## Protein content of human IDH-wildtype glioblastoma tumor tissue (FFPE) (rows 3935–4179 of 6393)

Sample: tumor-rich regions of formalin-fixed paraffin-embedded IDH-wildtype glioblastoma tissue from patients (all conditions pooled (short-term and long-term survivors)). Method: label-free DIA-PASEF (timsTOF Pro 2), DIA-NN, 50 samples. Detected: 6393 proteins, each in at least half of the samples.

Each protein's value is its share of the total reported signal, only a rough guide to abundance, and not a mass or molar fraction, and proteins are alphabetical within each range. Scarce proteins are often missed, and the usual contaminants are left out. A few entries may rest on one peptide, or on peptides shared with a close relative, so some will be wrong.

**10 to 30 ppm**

| gene | accession | description |
| --- | --- | --- |
| ABCA12 | Q86UK0 | Glucosylceramide transporter ABCA12 |
| ABHD6 | Q9BV23 | Monoacylglycerol lipase ABHD6 |
| ABLIM2 | Q6H8Q1 | Actin-binding LIM protein 2 |
| ACE | P12821 | Angiotensin-converting enzyme |
| AGXT2L2 | AGXT2L2 |  |
| ALKBH4 | Q9NXW9 | Alpha-ketoglutarate-dependent dioxygenase alkB homolog 4 |
| ANGPT2 | O15123 | Angiopoietin-2 |
| ANPEP | P15144 | Aminopeptidase N |
| APOBR | Q0VD83 | Apolipoprotein B receptor |
| ARFGEF1 | Q9Y6D6 | Brefeldin A-inhibited guanine nucleotide-exchange protein 1 |
| ARFIP2 | P53365 | Arfaptin-2 |
| ARHGAP21 | Q5T5U3 | Rho GTPase-activating protein 21 |
| ARL15 | Q9NXU5 | ADP-ribosylation factor-like protein 15 |
| ASAP1 | Q9ULH1 | Arf-GAP with SH3 domain, ANK repeat and PH domain-containing protein 1 |
| ATAD2 | Q6PL18 | ATPase family AAA domain-containing protein 2 |
| ATCAY | Q86WG3 | Caytaxin |
| ATOX1 | O00244 | Copper transport protein ATOX1 |
| ATP1A4 | Q13733 | Sodium/potassium-transporting ATPase subunit alpha-4 |
| ATP2A3 | Q93084 | Sarcoplasmic/endoplasmic reticulum calcium ATPase 3 |
| ATP6V1G2 | O95670 | V-type proton ATPase subunit G 2 |
| AUP1 | Q9Y679 | Lipid droplet-regulating VLDL assembly factor AUP1 |
| BABAM1 | Q9NWV8 | BRISC and BRCA1-A complex member 1 |
| BBS1 | Q8NFJ9 | BBSome complex member BBS1 |
| BBS2 | Q9BXC9 | BBSome complex member BBS2 |
| BCAT2 | O15382 | Branched-chain-amino-acid aminotransferase, mitochondrial |
| BOLA1 | Q9Y3E2 | BolA-like protein 1 |
| BRD3 | Q15059 | Bromodomain-containing protein 3 |
| BSN | Q9UPA5 | Protein bassoon |
| BST2 | Q10589 | Bone marrow stromal antigen 2 |
| BTBD2 | Q9BX70 | BTB/POZ domain-containing protein 2 |
| C16orf62 | C16orf62 |  |
| CAMKK2 | Q96RR4 | Calcium/calmodulin-dependent protein kinase kinase 2 |
| CC2D1B | Q5T0F9 | Coiled-coil and C2 domain-containing protein 1B |
| CCDC9 | Q9Y3X0 | Coiled-coil domain-containing protein 9 |
| CCNYL1 | Q8N7R7 | Cyclin-Y-like protein 1 |
| CD248 | Q9HCU0 | Endosialin |
| CD82 | P27701 | CD82 antigen |
| CD99 | P14209 | CD99 antigen |
| CDH6 | P55285 | Cadherin-6 |
| CDK9 | P50750 | Cyclin-dependent kinase 9 |
| CFD | P00746 | Complement factor D |
| COG6 | Q9Y2V7 | Conserved oligomeric Golgi complex subunit 6 |
| COL15A1 | P39059 | Collagen alpha-1(XV) chain |
| CREB1 | P16220 | Cyclic AMP-responsive element-binding protein 1 |
| CRELD1 | Q96HD1 | Protein disulfide isomerase CRELD1 |
| CSTF3 | Q12996 | Cleavage stimulation factor subunit 3 |
| CTDNEP1 | O95476 | CTD nuclear envelope phosphatase 1 |
| CUTC | Q9NTM9 | Copper homeostasis protein cutC homolog |
| CXorf38 | Q8TB03 | Uncharacterized protein CXorf38 |
| CYB5R2 | Q6BCY4 | NADH-cytochrome b5 reductase 2 |
| CYP20A1 | Q6UW02 | Cytochrome P450 20A1 |
| DCHS1 | Q96JQ0 | Protocadherin-16 |
| DCUN1D1 | Q96GG9 | DCN1-like protein 1 |
| DDR2 | Q16832 | Discoidin domain-containing receptor 2 |
| DDX3Y | O15523 | ATP-dependent RNA helicase DDX3Y |
| DIP2C | Q9Y2E4 | Disco-interacting protein 2 homolog C |
| DNAH6 | Q9C0G6 | Dynein axonemal heavy chain 6 |
| DNAJC5 | Q9H3Z4 | DnaJ homolog subfamily C member 5 |
| DOCK1 | Q14185 | Dedicator of cytokinesis protein 1 |
| DOLPP1 | Q86YN1 | Dolichyldiphosphatase 1 |
| DTX3L | Q8TDB6 | E3 ubiquitin-protein ligase DTX3L |
| EBNA1BP2 | Q99848 | Probable rRNA-processing protein EBP2 |
| ELAC2 | Q9BQ52 | Zinc phosphodiesterase ELAC protein 2 |
| ELMOD2 | Q8IZ81 | ELMO domain-containing protein 2 |
| ELN | P15502 | Elastin |
| EPHA4 | P54764 | Ephrin type-A receptor 4 |
| EPS8L2 | Q9H6S3 | Epidermal growth factor receptor kinase substrate 8-like protein 2 |
| EVI5L | Q96CN4 | EVI5-like protein |
| EXOSC6 | Q5RKV6 | Exosome complex component MTR3 |
| EXOSC9 | Q06265 | Exosome complex component RRP45 |
| F3 | P13726 | Tissue factor |
| FAM114A1 | Q8IWE2 | Protein NOXP20 |
| FAM63A | FAM63A |  |
| FAM91A1 | Q658Y4 | Protein FAM91A1 |
| FAP | Q12884 | Prolyl endopeptidase FAP |
| FARS2 | O95363 | Phenylalanine--tRNA ligase, mitochondrial |
| FBLIM1 | Q8WUP2 | Filamin-binding LIM protein 1 |
| FBXW9 | Q5XUX1 | F-box/WD repeat-containing protein 9 |
| FOCAD | Q5VW36 | Focadhesin |
| GAB1 | Q13480 | GRB2-associated-binding protein 1 |
| GALT | P07902 | Galactose-1-phosphate uridylyltransferase |
| GEMIN4 | P57678 | Gem-associated protein 4 |
| GLA | P06280 | Alpha-galactosidase A |
| GOLM1 | Q8NBJ4 | Golgi membrane protein 1 |
| GPCPD1 | Q9NPB8 | Glycerophosphocholine phosphodiesterase GPCPD1 |
| GPLD1 | P80108 | Phosphatidylinositol-glycan-specific phospholipase D |
| GPR158 | Q5T848 | Metabotropic glycine receptor |
| GTF2F1 | P35269 | General transcription factor IIF subunit 1 |
| GTF3C1 | Q12789 | General transcription factor 3C polypeptide 1 |
| HBS1L | Q9Y450 | HBS1-like protein |
| HDAC1 | Q13547 | Histone deacetylase 1 |
| HK2 | P52789 | Hexokinase-2 |
| HMGCL | P35914 | Hydroxymethylglutaryl-CoA lyase, mitochondrial |
| HTATIP2 | Q9BUP3 | Protein HTATIP2 |
| IDE | P14735 | Insulin-degrading enzyme |
| IDUA | P35475 | Alpha-L-iduronidase |
| IFIT2 | P09913 | Interferon-induced protein with tetratricopeptide repeats 2 |
| IGDCC4 | Q8TDY8 | Immunoglobulin superfamily DCC subclass member 4 |
| IRS2 | Q9Y4H2 | Insulin receptor substrate 2 |
| ITPR1 | Q14643 | Inositol 1,4,5-trisphosphate-gated calcium channel ITPR1 |
| JAM3 | Q9BX67 | Junctional adhesion molecule C |
| KDM3B | Q7LBC6 | Lysine-specific demethylase 3B |
| KIAA0930 | Q6ICG6 | Uncharacterized protein KIAA0930 |
| KIF3B | O15066 | Kinesin-like protein KIF3B |
| KIF5A | Q12840 | Kinesin heavy chain isoform 5A |
| KLKB1 | P03952 | Plasma kallikrein |
| LACTB2 | Q53H82 | Endoribonuclease LACTB2 |
| LCP2 | Q13094 | Lymphocyte cytosolic protein 2 |
| LGMN | Q99538 | Legumain |
| LPAR1 | Q92633 | Lysophosphatidic acid receptor 1 |
| LRRC20 | Q8TCA0 | Leucine-rich repeat-containing protein 20 |
| LUC7L | Q9NQ29 | Putative RNA-binding protein Luc7-like 1 |
| MAD1L1 | Q9Y6D9 | Mitotic spindle assembly checkpoint protein MAD1 |
| MAGI2 | Q86UL8 | Membrane-associated guanylate kinase, WW and PDZ domain-containing protein 2 |
| MAP2K6 | P52564 | Dual specificity mitogen-activated protein kinase kinase 6 |
| MAPK10 | P53779 | Mitogen-activated protein kinase 10 |
| MAPKAPK2 | P49137 | MAP kinase-activated protein kinase 2 |
| MDC1 | Q14676 | Mediator of DNA damage checkpoint protein 1 |
| MMRN2 | Q9H8L6 | Multimerin-2 |
| MNF1 | MNF1 |  |
| MPC2 | O95563 | Mitochondrial pyruvate carrier 2 |
| MRPS2 | Q9Y399 | Small ribosomal subunit protein uS2m |
| MRRF | Q96E11 | Ribosome-recycling factor, mitochondrial |
| MTHFD1L | Q6UB35 | Monofunctional C1-tetrahydrofolate synthase, mitochondrial |
| MYD88 | Q99836 | Myeloid differentiation primary response protein MyD88 |
| MYH11 | P35749 | Myosin-11 |
| MYO1D | O94832 | Unconventional myosin-Id |
| NAA10 | P41227 | N-alpha-acetyltransferase 10 |
| NACC1 | Q96RE7 | Nucleus accumbens-associated protein 1 |
| NADSYN1 | Q6IA69 | Glutamine-dependent NAD(+) synthetase |
| NAPEPLD | Q6IQ20 | N-acyl-phosphatidylethanolamine-hydrolyzing phospholipase D |
| NARS2 | Q96I59 | Asparaginyl-tRNA synthetase |
| NDUFA7 | O95182 | NADH dehydrogenase [ubiquinone] 1 alpha subcomplex subunit 7 |
| NDUFA8 | P51970 | NADH dehydrogenase [ubiquinone] 1 alpha subcomplex subunit 8 |
| NDUFAF7 | Q7L592 | Protein arginine methyltransferase NDUFAF7, mitochondrial |
| NDUFS4 | O43181 | NADH dehydrogenase [ubiquinone] iron-sulfur protein 4, mitochondrial |
| NFYB | P25208 | Nuclear transcription factor Y subunit beta |
| NFYC | Q13952 | Nuclear transcription factor Y subunit gamma |
| NGLY1 | Q96IV0 | Peptide-N(4)-(N-acetyl-beta-glucosaminyl)asparagine amidase |
| NKIRAS2 | Q9NYR9 | NF-kappa-B inhibitor-interacting Ras-like protein 2 |
| NOLC1 | Q14978 | Nucleolar and coiled-body phosphoprotein 1 |
| NUDT9 | Q9BW91 | ADP-ribose pyrophosphatase, mitochondrial |
| NUP62 | P37198 | Nuclear pore glycoprotein p62 |
| NUP85 | Q9BW27 | Nuclear pore complex protein Nup85 |
| NUPL1 | NUPL1 |  |
| ODF2 | Q5BJF6 | Outer dense fiber protein 2 |
| OSBPL3 | Q9H4L5 | Oxysterol-binding protein-related protein 3 |
| OSBPL6 | Q9BZF3 | Oxysterol-binding protein-related protein 6 |
| OTUD7B | Q6GQQ9 | OTU domain-containing protein 7B |
| PAM | P19021 | Peptidyl-glycine alpha-amidating monooxygenase |
| PARVG | Q9HBI0 | Gamma-parvin |
| PDS5A | Q29RF7 | Sister chromatid cohesion protein PDS5 homolog A |
| PDS5B | Q9NTI5 | Sister chromatid cohesion protein PDS5 homolog B |
| PES1 | O00541 | Pescadillo homolog |
| PGS1 | Q32NB8 | CDP-diacylglycerol--glycerol-3-phosphate 3-phosphatidyltransferase, mitochondrial |
| PHC2 | Q8IXK0 | Polyhomeotic-like protein 2 |
| PHKG2 | P15735 | Phosphorylase b kinase gamma catalytic chain, liver/testis isoform |
| PHRF1 | Q9P1Y6 | PHD and RING finger domain-containing protein 1 |
| PHYHD1 | Q5SRE7 | Phytanoyl-CoA dioxygenase domain-containing protein 1 |
| PICK1 | Q9NRD5 | PRKCA-binding protein |
| PIN4 | Q9Y237 | Peptidyl-prolyl cis-trans isomerase NIMA-interacting 4 |
| PLEK | P08567 | Pleckstrin |
| PLRG1 | O43660 | Pleiotropic regulator 1 |
| POLD2 | P49005 | DNA polymerase delta subunit 2 |
| POLR2L | P62875 | DNA-directed RNA polymerases I, II, and III subunit RPABC5 |
| POMP | Q9Y244 | Proteasome maturation protein |
| PPIG | Q13427 | Peptidyl-prolyl cis-trans isomerase G |
| PPIL4 | Q8WUA2 | Peptidyl-prolyl cis-trans isomerase-like 4 |
| PPP1CC | P36873 | Serine/threonine-protein phosphatase PP1-gamma catalytic subunit |
| PREPL | Q4J6C6 | Prolyl endopeptidase-like |
| PRPF38A | Q8NAV1 | Pre-mRNA-splicing factor 38A |
| PRRC2A | P48634 | Protein PRRC2A |
| PTER | Q96BW5 | N-acetyltaurine hydrolase |
| PTP4A1 | Q93096 | Protein tyrosine phosphatase type IVA 1 |
| PTPRD | P23468 | Receptor-type tyrosine-protein phosphatase delta |
| PTPRG | P23470 | Receptor-type tyrosine-protein phosphatase gamma |
| PTPRS | Q13332 | Receptor-type tyrosine-protein phosphatase S |
| QSOX1 | O00391 | Sulfhydryl oxidase 1 |
| RABEPK | Q7Z6M1 | Rab9 effector protein with kelch motifs |
| RAP2A | P10114 | Ras-related protein Rap-2a |
| RASA3 | Q14644 | Ras GTPase-activating protein 3 |
| RASAL3 | Q86YV0 | RAS protein activator like-3 |
| RELL1 | Q8IUW5 | RELT-like protein 1 |
| RMND1 | Q9NWS8 | Required for meiotic nuclear division protein 1 homolog |
| RNF181 | Q9P0P0 | E3 ubiquitin-protein ligase RNF181 |
| RPAP1 | Q9BWH6 | RNA polymerase II-associated protein 1 |
| RPH3A | Q9Y2J0 | Rabphilin-3A |
| RPL7L1 | Q6DKI1 | Ribosomal protein uL30-like |
| RRS1 | Q15050 | Ribosome biogenesis regulatory protein homolog |
| RWDD4 | Q6NW29 | RWD domain-containing protein 4 |
| SDPR | SDPR |  |
| SEPHS1 | P49903 | Selenide, water dikinase 1 |
| SEPN1 | SEPN1 |  |
| SEPSECS | Q9HD40 | O-phosphoseryl-tRNA(Sec) selenium transferase |
| SIRT3 | Q9NTG7 | NAD-dependent protein deacetylase sirtuin-3, mitochondrial |
| SLC12A4 | Q9UP95 | Solute carrier family 12 member 4 |
| SLC16A2 | P36021 | Monocarboxylate transporter 8 |
| SLC22A18 | SLC22A18 |  |
| SLC8A2 | Q9UPR5 | Sodium/calcium exchanger 2 |
| SLITRK2 | Q9H156 | SLIT and NTRK-like protein 2 |
| SMG9 | Q9H0W8 | Nonsense-mediated mRNA decay factor SMG9 |
| SMURF1 | Q9HCE7 | E3 ubiquitin-protein ligase SMURF1 |
| SNRPF | P62306 | Small nuclear ribonucleoprotein F |
| SNX24 | Q9Y343 | Sorting nexin-24 |
| SORBS2 | O94875 | Sorbin and SH3 domain-containing protein 2 |
| SPRYD4 | Q8WW59 | SPRY domain-containing protein 4 |
| SRGAP3 | O43295 | SLIT-ROBO Rho GTPase-activating protein 3 |
| ST5 | ST5 |  |
| STAG2 | Q8N3U4 | Cohesin subunit SA-2 |
| STS | P08842 | Steryl-sulfatase |
| STX8 | Q9UNK0 | Syntaxin-8 |
| STXBP2 | Q15833 | Syntaxin-binding protein 2 |
| SUOX | P51687 | Sulfite oxidase, mitochondrial |
| SV2B | Q7L1I2 | Synaptic vesicle glycoprotein 2B |
| SYT11 | Q9BT88 | Synaptotagmin-11 |
| TBK1 | Q9UHD2 | Serine/threonine-protein kinase TBK1 |
| TENC1 | TENC1 |  |
| THOC6 | Q86W42 | THO complex subunit 6 |
| THUMPD3 | Q9BV44 | tRNA (guanine(6)-N(2))-methyltransferase THUMP3 |
| TIAL1 | Q01085 | Nucleolysin TIAR |
| TM9SF3 | Q9HD45 | Transmembrane 9 superfamily member 3 |
| TMEM106B | Q9NUM4 | Transmembrane protein 106B |
| TOP2A | P11388 | DNA topoisomerase 2-alpha |
| TOR1AIP2 | TOR1AIP2 |  |
| TPGS1 | Q6ZTW0 | Tubulin polyglutamylase complex subunit 1 |
| TRAPPC10 | P48553 | Trafficking protein particle complex subunit 10 |
| TRAPPC12 | Q8WVT3 | Trafficking protein particle complex subunit 12 |
| TRMT1 | Q9NXH9 | tRNA (guanine(26)-N(2))-dimethyltransferase |
| TRPM5 | Q9NZQ8 | Transient receptor potential cation channel subfamily M member 5 |
| TUSC2 | O75896 | Tumor suppressor candidate 2 |
| TXN2 | Q99757 | Thioredoxin, mitochondrial |
| UBE2Q1 | Q7Z7E8 | Ubiquitin-conjugating enzyme E2 Q1 |
| UBQLN1 | Q9UMX0 | Ubiquilin-1 |
| UBXN4 | Q92575 | UBX domain-containing protein 4 |
| URGCP | Q8TCY9 | Up-regulator of cell proliferation |
| USP24 | Q9UPU5 | Ubiquitin carboxyl-terminal hydrolase 24 |
| VAV1 | P15498 | Proto-oncogene vav |
| VEGFA | P15692 | Vascular endothelial growth factor A, long form |
| WDR35 | Q9P2L0 | WD repeat-containing protein 35 |
| XRCC1 | P18887 | DNA repair protein XRCC1 |
| YTHDC1 | Q96MU7 | YTH domain-containing protein 1 |
| ZC3H15 | Q8WU90 | Zinc finger CCCH domain-containing protein 15 |
| ZFPL1 | O95159 | Zinc finger protein-like 1 |
| ZFYVE20 | ZFYVE20 |  |
| ZNF22 | P17026 | Zinc finger protein 22 |